# Francisella tularensis FTN_1296, Sigma54 modulation protein [A0Q7G2]

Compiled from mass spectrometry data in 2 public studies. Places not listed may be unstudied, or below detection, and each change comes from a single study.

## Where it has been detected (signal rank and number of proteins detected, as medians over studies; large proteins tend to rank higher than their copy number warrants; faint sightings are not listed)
  cultured cells	#110 of 1300 (1 study)

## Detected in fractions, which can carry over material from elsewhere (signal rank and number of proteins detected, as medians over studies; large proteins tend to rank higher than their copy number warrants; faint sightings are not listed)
  cultured cells, membranes	#150 of 1100 (1 study)

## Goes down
  lpxD1 null mutant vs wild type, both at 25 °C, in membrane-enriched fraction of Francisella tularensis subsp. novicida U112 cultures: 1.8× (n=3)